== BMP 18:0_18:1 ==

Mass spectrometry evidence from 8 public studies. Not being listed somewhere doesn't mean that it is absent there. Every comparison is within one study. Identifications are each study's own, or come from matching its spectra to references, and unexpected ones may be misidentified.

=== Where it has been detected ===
- iPSC-derived microglia (Homo sapiens) [2 studies]
- dedifferentiated liposarcoma cells (Homo sapiens) [1 study]
- HT-1080 cells (Homo sapiens) [1 study]
- small intestine (Mus musculus) [1 study]
- CD8+ T cells (Mus musculus) [1 study]
- brain (Mus musculus) [1 study]
- microglia (Mus musculus) [1 study]

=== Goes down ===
- GBA1 knockout vs wild type — human iPSC-derived microglia-like cells (iMG) — 1.8x (n=3)